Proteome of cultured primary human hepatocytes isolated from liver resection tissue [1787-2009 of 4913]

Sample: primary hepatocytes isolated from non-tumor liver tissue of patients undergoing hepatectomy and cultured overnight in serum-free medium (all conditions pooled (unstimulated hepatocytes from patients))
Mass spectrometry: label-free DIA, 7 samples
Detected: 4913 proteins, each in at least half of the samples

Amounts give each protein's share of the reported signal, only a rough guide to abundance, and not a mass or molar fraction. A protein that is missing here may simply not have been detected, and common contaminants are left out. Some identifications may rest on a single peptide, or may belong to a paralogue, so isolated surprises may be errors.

rank	symbol	protein name	share (ppm)
1787	GNAI3	Guanine nucleotide-binding protein G(i) subunit alpha-3	39
1788	DRG2	Developmentally-regulated GTP-binding protein 2	38
1789	ENPP1	Ectonucleotide pyrophosphatase/phosphodiesterase family member 1	38
1790	UBA5	Ubiquitin-like modifier-activating enzyme 5	38
1791	RRP15	RRP15-like protein	38
1792	SARS2	Serine--tRNA ligase, mitochondrial	38
1793	NASP	Nuclear autoantigenic sperm protein	38
1794	NELFB	Negative elongation factor B	38
1795	LAD1	Ladinin-1	38
1796	TSTD1	Thiosulfate:glutathione sulfurtransferase	38
1797	DCPS	m7GpppX diphosphatase	38
1798	TJP2	Tight junction protein 2	38
1799	TNPO1	Transportin-1	38
1800	TMEM258	Dolichyl-diphosphooligosaccharide--protein glycosyltransferase subunit TMEM258	38
1801	IGKC	Immunoglobulin kappa constant	38
1802	ARSA	Arylsulfatase A	38
1803	SNRPA1	U2 small nuclear ribonucleoprotein A'	38
1804	LBR	Delta(14)-sterol reductase LBR	38
1805	TM9SF4	Transmembrane 9 superfamily member 4	38
1806	HDGFL2	Hepatoma-derived growth factor-related protein 2	38
1807	CARS2	Probable cysteine--tRNA ligase, mitochondrial	38
1808	FGL1	Fibrinogen-like protein 1	38
1809	NUDT6	Nucleoside diphosphate-linked moiety X motif 6	38
1810	LSM4	U6 snRNA-associated Sm-like protein LSm4	38
1811	MAP2K3	Dual specificity mitogen-activated protein kinase kinase 3	38
1812	SRI	Sorcin	38
1813	LRG1	Leucine-rich alpha-2-glycoprotein	38
1814	ARPC5L	Actin-related protein 2/3 complex subunit 5-like protein	38
1815	TMEM11	Transmembrane protein 11, mitochondrial	38
1816	CTSH	Pro-cathepsin H	38
1817	RER1	Protein RER1	37
1818	PPID	Peptidyl-prolyl cis-trans isomerase D	37
1819	PAXX	Protein PAXX	37
1820	SAP18	Histone deacetylase complex subunit SAP18	37
1821	SDR39U1	Epimerase family protein SDR39U1	37
1822	GRM1	Metabotropic glutamate receptor 1	37
1823	ADSL	Adenylosuccinate lyase	37
1824	EIF2A	Eukaryotic translation initiation factor 2A	37
1825	SPTBN2	Spectrin beta chain, non-erythrocytic 2	37
1826	ELANE	Neutrophil elastase	37
1827	SHFL	Shiftless antiviral inhibitor of ribosomal frameshifting protein	37
1828	ALDH16A1	Aldehyde dehydrogenase family 16 member A1	37
1829	ISG15	Ubiquitin-like protein ISG15	37
1830	GCAT	2-amino-3-ketobutyrate coenzyme A ligase, mitochondrial	37
1831	COMTD1	Catechol O-methyltransferase domain-containing protein 1	37
1832	MIA2	Melanoma inhibitory activity protein 2	37
1833	PCNX2	Pecanex-like protein 2	37
1834	CRK	Adapter molecule crk	37
1835	PRKAB2	5'-AMP-activated protein kinase subunit beta-2	37
1836	MYO18A	Unconventional myosin-XVIIIa	37
1837	IFIT2	Interferon-induced protein with tetratricopeptide repeats 2	37
1838	MT1H	Metallothionein-1H	37
1839	ACSL3	Fatty acid CoA ligase Acsl3	37
1840	LMF2	Lipase maturation factor 2	37
1841	CTSA	Lysosomal protective protein	36
1842	SERBP1	SERPINE1 mRNA-binding protein 1	36
1843	RAB13	Ras-related protein Rab-13	36
1844	PARP1	Poly [ADP-ribose] polymerase 1	36
1845	UBE2D3	Ubiquitin-conjugating enzyme E2 D3	36
1846	LRPAP1	Alpha-2-macroglobulin receptor-associated protein	36
1847	COPS8	COP9 signalosome complex subunit 8	36
1848	SLC27A3	Long-chain fatty acid transport protein 3	36
1849	RO60	RNA-binding protein RO60	36
1850	SEC14L4	SEC14-like protein 4	36
1851	UBE2V2	Ubiquitin-conjugating enzyme E2 variant 2	36
1852	GIPC1	PDZ domain-containing protein GIPC1	36
1853	ARL3	ADP-ribosylation factor-like protein 3	36
1854	JUP	Junction plakoglobin	36
1855	AP1G1	AP-1 complex subunit gamma-1	36
1856	UBA2	SUMO-activating enzyme subunit 2	36
1857	ALCAM	CD166 antigen	36
1858	PAFAH1B1	Platelet-activating factor acetylhydrolase IB subunit beta	36
1859	SERPINE1	Plasminogen activator inhibitor 1	36
1860	AGT	Angiotensinogen	36
1861	MEMO1	Protein MEMO1	36
1862	PLG	Plasminogen	35
1863	EPM2A	Laforin	35
1864	PSPH	Phosphoserine phosphatase	35
1865	MIEN1	Migration and invasion enhancer 1	35
1866	EDEM3	ER degradation-enhancing alpha-mannosidase-like protein 3	35
1867	BTF3	Transcription factor BTF3	35
1868	GCKR	Glucokinase regulatory protein	35
1869	EIF4G2	Eukaryotic translation initiation factor 4 gamma 2	35
1870	RAB9A	Ras-related protein Rab-9A	35
1871	TMEM177	Transmembrane protein 177	35
1872	SLC25A42	Mitochondrial coenzyme A transporter SLC25A42	35
1873	MAPK1	Mitogen-activated protein kinase 1	35
1874	DCTN3	Dynactin subunit 3	35
1875	SLC16A2	Monocarboxylate transporter 8	35
1876	ELMOD2	ELMO domain-containing protein 2	35
1877	LARP1	La-related protein 1	35
1878	SORBS1	Sorbin and SH3 domain-containing protein 1	35
1879	THYN1	Thymocyte nuclear protein 1	35
1880	TIMM50	Mitochondrial import inner membrane translocase subunit TIM50	35
1881	MGMT	Methylated-DNA--protein-cysteine methyltransferase	35
1882	SGPL1	Sphingosine-1-phosphate lyase 1	35
1883	FAM120A	Constitutive coactivator of PPAR-gamma-like protein 1	35
1884	UBXN4	UBX domain-containing protein 4	35
1885	SEC23IP	SEC23-interacting protein	35
1886	RBM47	RNA-binding protein 47	35
1887	KPNA4	Importin subunit alpha-3	35
1888	WARS1	Tryptophan--tRNA ligase, cytoplasmic	35
1889	RUVBL1	RuvB-like 1	35
1890	TMEM33	Transmembrane protein 33	35
1891	DRG1	Developmentally-regulated GTP-binding protein 1	35
1892	PLIN3	Perilipin-3	35
1893	GSTM2	Glutathione S-transferase Mu 2	35
1894	H1-5	Histone H1.5	35
1895	ACMSD	2-amino-3-carboxymuconate-6-semialdehyde decarboxylase	35
1896	POFUT1	GDP-fucose protein O-fucosyltransferase 1	35
1897	TOM1	Target of Myb1 membrane trafficking protein	35
1898	CRKL	Crk-like protein	34
1899	NIF3L1	NIF3-like protein 1	34
1900	GGT3P/GGT1	Putative glutathione hydrolase 3 proenzyme	34
1901	CREG1	Protein CREG1	34
1902	SLCO1B1	Solute carrier organic anion transporter family member 1B1	34
1903	TMED1	Transmembrane emp24 domain-containing protein 1	34
1904	HYI	Putative hydroxypyruvate isomerase	34
1905	FKBP8	Peptidyl-prolyl cis-trans isomerase FKBP8	34
1906	SLC39A11	Zinc transporter ZIP11	34
1907	CTSS	Cathepsin S	34
1908	GGACT	Gamma-glutamylaminecyclotransferase	34
1909	DTYMK	Thymidylate kinase	34
1910	SCYL1	N-terminal kinase-like protein	34
1911	NUCB2	Nucleobindin-2	34
1912	RHOC	Rho-related GTP-binding protein RhoC	34
1913	GALK2	N-acetylgalactosamine kinase	34
1914	IDH3B	Isocitrate dehydrogenase [NAD] subunit beta, mitochondrial	34
1915	NAGA	Alpha-N-acetylgalactosaminidase	34
1916	NDUFA3	NADH dehydrogenase [ubiquinone] 1 alpha subcomplex subunit 3	34
1917	CEACAM1	Cell adhesion molecule CEACAM1	34
1918	MFN2	Mitofusin-2	34
1919	NDUFAF2	NADH dehydrogenase [ubiquinone] 1 alpha subcomplex assembly factor 2	34
1920	RAB21	Ras-related protein Rab-21	34
1921	MRPS28	Small ribosomal subunit protein bS1m	34
1922	TMX2	Thioredoxin-related transmembrane protein 2	34
1923	MRPS17	Small ribosomal subunit protein uS17m	34
1924	KTN1	Kinectin	34
1925	DERL2	Derlin-2	34
1926	GSTA3	Glutathione S-transferase A3	34
1927	TIMM22	Mitochondrial import inner membrane translocase subunit Tim22	33
1928	MRPL46	Large ribosomal subunit protein mL46	33
1929	GMFB	Glia maturation factor beta	33
1930	COG5	Conserved oligomeric Golgi complex subunit 5	33
1931	ALYREF	THO complex subunit 4	33
1932	ACBD3	Golgi resident protein GCP60	33
1933	RPRD1B	Regulation of nuclear pre-mRNA domain-containing protein 1B	33
1934	TUBB6	Tubulin beta-6 chain	33
1935	PHKA2	Phosphorylase b kinase regulatory subunit alpha, liver isoform	33
1936	ADSS2	Adenylosuccinate synthetase isozyme 2	33
1937	NDRG1	Protein NDRG1	33
1938	HMOX2	Heme oxygenase 2	33
1939	EMD	Emerin	33
1940	DYNLL1	Dynein light chain 1, cytoplasmic	33
1941	ELOC	Elongin-C	33
1942	ACTR1B	Beta-centractin	33
1943	COQ8A	Atypical kinase COQ8A, mitochondrial	33
1944	CLPTM1	Putative lipid scramblase CLPTM1	33
1945	ACY3	N-acyl-aromatic-L-amino acid amidohydrolase (carboxylate-forming)	33
1946	DCAF11	DDB1- and CUL4-associated factor 11	33
1947	RNASE2	Non-secretory ribonuclease	33
1948	FBL	rRNA 2'-O-methyltransferase fibrillarin	33
1949	ZRANB2	Zinc finger Ran-binding domain-containing protein 2	33
1950	IPO5	Importin-5	33
1951	NUDT9	ADP-ribose pyrophosphatase, mitochondrial	33
1952	EEF1E1	Eukaryotic translation elongation factor 1 epsilon-1	33
1953	LRRFIP1	Leucine-rich repeat flightless-interacting protein 1	33
1954	KHDRBS1	KH domain-containing, RNA-binding, signal transduction-associated protein 1	33
1955	SELENOI	Ethanolaminephosphotransferase 1	33
1956	RMDN2	Regulator of microtubule dynamics protein 2	33
1957	ANXA1	Annexin A1	33
1958	LUC7L2	Putative RNA-binding protein Luc7-like 2	33
1959	CHCHD10	Coiled-coil-helix-coiled-coil-helix domain-containing protein 10, mitochondrial	33
1960	LIN7C	Protein lin-7 homolog C	33
1961	RAP2B	Ras-related protein Rap-2b	33
1962	TIPRL	TIP41-like protein	33
1963	RHOT2	Mitochondrial Rho GTPase 2	33
1964	SEPSECS	O-phosphoseryl-tRNA(Sec) selenium transferase	32
1965	SUMO2	Small ubiquitin-related modifier 2	32
1966	RRAS2	Ras-related protein R-Ras2	32
1967	HEXA	Beta-hexosaminidase subunit alpha	32
1968	MICOS13	MICOS complex subunit MIC13	32
1969	SLC4A1AP	Kanadaptin	32
1970	UPF1	Regulator of nonsense transcripts 1	32
1971	TBRG4	FAST kinase domain-containing protein 4	32
1972	ASPG	60 kDa lysophospholipase	32
1973	ACACA	Acetyl-CoA carboxylase 1	32
1974	C1S	Complement C1s subcomponent	32
1975	LSM8	U6 snRNA-associated Sm-like protein LSm8	32
1976	GORASP2	Golgi reassembly-stacking protein 2	32
1977	CSK	Tyrosine-protein kinase CSK	32
1978	PFKFB1	6-phosphofructo-2-kinase/fructose-2,6-bisphosphatase 1	32
1979	BCCIP	BRCA2 and CDKN1A-interacting protein	32
1980	OXA1L	Mitochondrial inner membrane protein OXA1L	32
1981	MAPRE1	Microtubule-associated protein RP/EB family member 1	32
1982	EMC1	ER membrane protein complex subunit 1	32
1983	EIF5B	Eukaryotic translation initiation factor 5B	32
1984	ATL2	Atlastin-2	32
1985	MTX2	Metaxin-2	32
1986	KIF5B	Kinesin-1 heavy chain	32
1987	SULT1A2	Sulfotransferase 1A2	32
1988	ESPN	Espin	32
1989	ARMC8	Armadillo repeat-containing protein 8	32
1990	DIS3	Exosome complex exonuclease RRP44	31
1991	ARFGAP2	ADP-ribosylation factor GTPase-activating protein 2	31
1992	SEPHS1	Selenide, water dikinase 1	31
1993	ABCC2	ATP-binding cassette sub-family C member 2	31
1994	EHD1	EH domain-containing protein 1	31
1995	ATL3	Atlastin-3	31
1996	ELOB	Elongin-B	31
1997	TCEA1	Transcription elongation factor A protein 1	31
1998	AGPS	Alkyldihydroxyacetonephosphate synthase, peroxisomal	31
1999	NOP58	Nucleolar protein 58	31
2000	CIAO1	Probable cytosolic iron-sulfur protein assembly protein CIAO1	31
2001	AP1S1	AP-1 complex subunit sigma-1A	31
2002	TM7SF2	Delta(14)-sterol reductase TM7SF2	31
2003	SLC16A1	Monocarboxylate transporter 1	31
2004	AGPAT5	1-acyl-sn-glycerol-3-phosphate acyltransferase epsilon	31
2005	MAP2K2	Dual specificity mitogen-activated protein kinase kinase 2	31
2006	GBA3	Cytosolic beta-glucosidase	31
2007	PPP6R2	Serine/threonine-protein phosphatase 6 regulatory subunit 2	31
2008	E9PSI1	Transmembrane 9 superfamily member	31
2009	TCERG1	Transcription elongation regulator 1	31